A0A2K5UUV7 (cAMP-dependent protein kinase type I-alpha regulatory subunit), Macaca fascicularis

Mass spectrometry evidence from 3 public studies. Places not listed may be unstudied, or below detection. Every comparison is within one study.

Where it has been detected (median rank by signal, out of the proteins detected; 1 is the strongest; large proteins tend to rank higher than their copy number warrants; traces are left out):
- sperm; #260 of 1500 (1 study)
- liver; #1200 of 4300 (1 study)

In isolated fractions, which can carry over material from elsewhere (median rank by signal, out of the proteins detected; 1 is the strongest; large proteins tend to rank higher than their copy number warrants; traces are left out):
- cerebral cortex, synaptosomes; #1100 of 7900 (1 study)